Cricetulus griseus I79_010472 Nuclear pore complex protein Nup93

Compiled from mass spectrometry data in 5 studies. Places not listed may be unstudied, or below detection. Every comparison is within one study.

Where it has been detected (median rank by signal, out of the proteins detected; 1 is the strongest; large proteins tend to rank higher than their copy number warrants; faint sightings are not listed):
• CHO-K1GS cells [no. 240 of 4700 (1 study)]
• CHO-K1 cells [no. 450 of 3700 (4 studies, 330 to 540)]
• V79 cells [no. 860 of 2200 (1 study)]